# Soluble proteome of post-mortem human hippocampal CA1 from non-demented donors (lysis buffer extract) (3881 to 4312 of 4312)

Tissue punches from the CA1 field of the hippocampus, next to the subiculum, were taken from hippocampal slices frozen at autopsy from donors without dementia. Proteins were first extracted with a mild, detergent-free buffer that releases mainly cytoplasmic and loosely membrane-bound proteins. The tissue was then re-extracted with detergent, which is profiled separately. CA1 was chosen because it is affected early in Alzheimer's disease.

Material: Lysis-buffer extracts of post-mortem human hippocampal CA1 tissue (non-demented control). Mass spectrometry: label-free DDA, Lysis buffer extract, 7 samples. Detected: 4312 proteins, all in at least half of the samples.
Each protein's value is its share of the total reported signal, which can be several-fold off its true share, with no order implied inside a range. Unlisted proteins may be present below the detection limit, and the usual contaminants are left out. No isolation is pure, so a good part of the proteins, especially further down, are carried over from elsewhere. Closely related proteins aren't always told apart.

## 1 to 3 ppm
- ABCE1
- ACSF3
- ACSL4
- ACSS2
- ADGRG1
- ADPGK
- AGPAT1
- AMIGO1
- ANO6
- AP1M1
- AP3B1
- APOC1
- ARFGAP2
- ARHGAP12
- ARIH1
- ARL1
- ATP5MF
- ATP5MK
- AVEN
- BBS2
- BCL2L1
- BICD2
- BIN2
- BLOC1S1
- BLOC1S2
- BMERB1
- BRSK2
- BZW1
- C1S
- C8A
- CAND2
- CAVIN2
- CCT6B
- CD58
- CD74
- CDKN2C
- CFAP36
- CGREF1
- CHRDL1
- CIC
- CIZ1
- CLPP
- CMTM4
- COL9A3
- COLEC12
- COMMD8
- COPE
- CRAT
- CRIP1
- CSNK1A1
- CSTF1
- CSTF2T
- CTNNAL1
- CTSA
- CUL1
- CYP20A1
- DAD1
- DDHD2
- DDOST
- DDRGK1
- DDX42
- DHRS1
- DIRAS2
- DRAP1
- DSG2
- DTNBP1
- EBP
- EFR3A
- ELAVL3
- EPS8
- ERICH3
- ERVK3-1
- ESYT1
- F3
- F9
- FABP1
- FAHD2B
- FAM117B
- FAM50A
- FBXO3
- FCGR3A
- FGF2
- FMR1
- GABARAP
- GABBR1
- GAPDHS
- GAPVD1
- GATC
- GGACT
- GID8
- GOLGA4
- GRAMD2B
- GRIN2B
- GSTK1
- GYS1
- HAX1
- HDLBP
- HHATL
- HSPA14
- HSPA6
- HTR1A
- IGF1R
- IGF2BP2
- IGFBP2
- IGHV1-3
- IGHV1-69
- IGLV3-25
- ILKAP
- INPP5F
- IRF2BP2
- ITM2C
- ITPKA
- ITPKB
- ITPR2
- IWS1
- JCAD
- JPH4
- KDM5A
- KIF1B
- KIF3B
- LAMP5
- LCMT1
- LENEP
- LLGL1
- LRIT2
- LRP1B
- MARCHF5
- MARK3
- MARK4
- MGST1
- MOB1B
- MPZL1
- MRPL15
- MRPL17
- MRPL20
- MRPL47
- MT-ATP6
- MT1H
- MTA2
- MYCBP
- NCK1
- NCKIPSD
- NDUFB3
- NEDD4L
- NFYC
- NHLRC2
- NINJ2
- NOTCH1
- OARD1
- ODR4
- OSBPL1A
- OSCP1
- PAPOLA
- PHACTR4
- PHC2
- PHOSPHO1
- PIGS
- PIPOX
- PLPPR3
- PLSCR4
- PLVAP
- PPCS
- PPP1R1C
- PPP4R2
- PPP4R3A
- PRKAG2
- PRKAR1B
- PTP4A2
- PTPRC
- PTS
- QPCT
- RAB3B
- RARRES2
- RBPMS
- RECQL
- RHOC
- RP1L1
- RPL35A
- RPL37A
- RPS15
- RPUSD2
- SCAF8
- SCD5
- SCRIB
- SEC11C
- SEC63
- SEPHS1
- SERGEF
- SERPINA7
- SF3B6
- SIPA1L3
- SLC15A2
- SLC17A6
- SLC23A2
- SLC2A13
- SLC39A7
- SLC5A6
- SLC6A13
- SNAPIN
- SOWAHC
- SRC
- SRP68
- SRPRA
- SSH1
- STARD9
- STMN4
- SV2C
- SYPL1
- SYT5
- TACO1
- TANC1
- TANGO2
- THOC6
- THSD7A
- TIMM44
- TMEFF1
- TMEM114
- TMEM120A
- TMEM160
- TMEM221
- TMEM9B
- TMPPE
- TMUB1
- TP53I11
- TPK1
- TRAPPC4
- TRAPPC6B
- TRIM25
- TRIO
- TRMT1
- TRMT5
- TSC1
- TSPAN7
- TWSG1
- U2AF1
- UBB
- UBL5
- UBL7
- UFSP2
- USP9X
- VIRMA
- VMA22
- VPS37B
- VPS45
- VRK1
- VWF
- XYLB
- YTHDF2
- ZER1
- ZFAND5

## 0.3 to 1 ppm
- ABCB1
- ADAM15
- AGO3
- AKR1B15
- ALG1
- ALG9
- ALKBH5
- ARMC10
- ATP6V1B1
- BCO1
- BIN3
- BNIP1
- BPHL
- BST1
- BTN2A1
- C1QB
- C3orf20
- CA8
- CAB39L
- CABP5
- CACNA2D3
- CACNG5
- CCDC134
- CD276
- CDH6
- CERK
- CHID1
- CHTOP
- CLCN3
- CLCN4
- CNGA2
- CNNM3
- CNOT9
- COA1
- COX15
- CRELD2
- CSK
- CTNNBL1
- DAB2IP
- DIAPH2
- DMXL2
- DNAJB12
- DPM1
- DRG2
- DYSF
- EIF2B4
- EIF3M
- ERBIN
- FAM120C
- FBXO17
- FBXO44
- FCER1G
- FOLR2
- FZD2
- G3BP1
- GABRB2
- GABRG2
- GALNT11
- GCA
- GIGYF2
- GLB1L2
- GOLGA8R
- GPATCH11
- GPC6
- GRIA4
- GRM2
- H3-7
- HEG1
- HM13
- HSPB2
- IARS1
- IFI30
- IFT27
- IGFALS
- IGHV3-7
- ILK
- ITFG2
- KHDRBS2
- KIF5A
- KNDC1
- KPNA6
- LACTB
- LAMC1
- LMBRD1
- LRRC20
- MAN1A2
- MAPK9
- MCU
- METTL3
- MMP24OS
- MRPL27
- MRPS22
- MSMO1
- MT1A
- MVK
- MYH7
- MYL1
- NEXN
- NID2
- NOMO1
- NRAS
- NRXN2
- NUP58
- PARL
- PDE2A
- PDGFRB
- PDS5B
- PEX11B
- PIGU
- PINK1
- PIP5KL1
- PLCXD3
- PMVK
- POGLUT3
- POLR2C
- PON2
- PRAF2
- PRKACB
- PROS1
- PRPF4
- PRRC1
- PSMF1
- PTPN23
- QTRT1
- RANGAP1
- RGS3
- RNF126
- ROBO1
- RPL36AL
- RPRD1A
- RPRD2
- RRAGA
- RSU1
- RTL8A
- SCN3B
- SDC3
- SELENOH
- SELENOS
- SEMA4A
- SEMA4B
- SF3B4
- SH3BP5L
- SIGMAR1
- SLC22A8
- SLC25A36
- SLC37A4
- SNX15
- SPHK1
- STUM
- SYNE2
- TAC3
- TAFA2
- TBCD
- TIMM22
- TM9SF4
- TMEM11
- TMEM126B
- TMEM14C
- TMEM192
- TMEM256
- TMEM65
- TMEM68
- TNPO1
- TNPO3
- TOMM34
- TP53RK
- TRA2A
- TRIM36
- TTC9C
- UBE2A
- UBTD2
- USP39
- VKORC1L1
- VPS37C
- WASHC2C
- WDR13
- WDR33
- WDR37
- XRCC1
- XRCC4

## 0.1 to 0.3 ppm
- BACE1
- MRPS34